## PA14_66170, Putative carbamoyltransferase, Pseudomonas aeruginosa

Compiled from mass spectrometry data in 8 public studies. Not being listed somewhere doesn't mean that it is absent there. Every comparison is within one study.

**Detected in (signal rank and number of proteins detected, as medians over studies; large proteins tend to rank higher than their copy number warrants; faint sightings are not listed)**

* cultured cells [no. 410 of 2500 (8 studies, middle half 220 to 550)]
* pellicle biofilm [no. 840 of 1800 (1 study)]

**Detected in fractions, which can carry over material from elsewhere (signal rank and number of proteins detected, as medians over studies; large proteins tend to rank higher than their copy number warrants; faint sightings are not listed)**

* cultured cells, polyphosphate granule-enriched pellet [no. 81 of 720 (1 study)]

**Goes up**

* Pseudomonas aeruginosa UCBPP-PA14 cells in MOPS minimal medium; nutrient-replete growth vs 48 h nitrogen starvation: 1.7-fold (n=4)